Arabidopsis thaliana Importin subunit alpha-6 (IMPA6) [Q9FWY7]

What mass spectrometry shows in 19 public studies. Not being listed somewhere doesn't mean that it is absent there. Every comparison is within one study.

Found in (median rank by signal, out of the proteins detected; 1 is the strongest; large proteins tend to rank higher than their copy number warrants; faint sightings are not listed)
mature pollen [no. 220 of 3700 (1 study)]
cultured cells [no. 1900 of 5100 (2 studies, 1800 to 2000)]
root [no. 2500 of 6600 (5 studies, 1100 to 3000)]
seedling [no. 2200 of 4700 (5 studies, 1700 to 3900)]
whole plant [no. 2500 of 4900 (3 studies, 1800 to 3000)]
seed [no. 3200 of 7800 (1 study)]
cell suspension culture [no. 2500 of 4800 (1 study)]

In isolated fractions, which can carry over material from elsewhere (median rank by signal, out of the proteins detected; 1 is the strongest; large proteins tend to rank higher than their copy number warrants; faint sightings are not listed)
cell suspension culture, soluble fraction [no. 1200 of 6000 (1 study)]